PSMB2 (Proteasome subunit beta), Chlorocebus sabaeus [A0A0D9S7T7]

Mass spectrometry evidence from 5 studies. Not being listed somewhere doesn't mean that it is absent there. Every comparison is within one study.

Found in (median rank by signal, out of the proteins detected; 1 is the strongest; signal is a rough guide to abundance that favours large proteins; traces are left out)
- COS-7 cells: #390 of 7900 (1 study)
- Vero E6 cells (Chlorocebus sabaeus with Severe acute respiratory syndrome coronavirus 2): #1000 of 3400 (4 studies, 610 to 2200)
- Vero E6 cells: #2200 of 6100 (1 study)